**Anionic metabolites in Syrian hamster cecal contents after a week at 4 °C versus 22 °C**

Syrian hamsters were kept at 4 °C or 22 °C for 7 days, and organic acids, sugar phosphates and nucleotides in their cecal contents were measured by capillary electrophoresis time-of-flight mass spectrometry in negative ion mode. The wider study examined how ambient temperature shapes gut-microbiota metabolism, including bile acids and short-chain fatty acids produced by fermentation.

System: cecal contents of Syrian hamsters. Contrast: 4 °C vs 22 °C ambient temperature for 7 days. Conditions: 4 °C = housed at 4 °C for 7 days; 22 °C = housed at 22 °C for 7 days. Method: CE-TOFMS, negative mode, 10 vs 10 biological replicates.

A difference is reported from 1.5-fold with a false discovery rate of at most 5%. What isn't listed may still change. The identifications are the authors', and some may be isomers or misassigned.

Of 73 compounds tested, 1 was higher and 2 lower in “4 °C” than in “22 °C”.

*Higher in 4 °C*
- Ribulose 5-phosphate: 1.6×, 10/10 agree

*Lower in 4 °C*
- Hexanoic acid: 2.9×, 9/10 agree
- Malic acid: 1.5×, 10/10 agree

Few anions passed the test for a difference with cold housing. Hexanoic acid, a medium-chain fatty acid produced by some fermenting gut bacteria, showed the largest difference, being lower in the cold.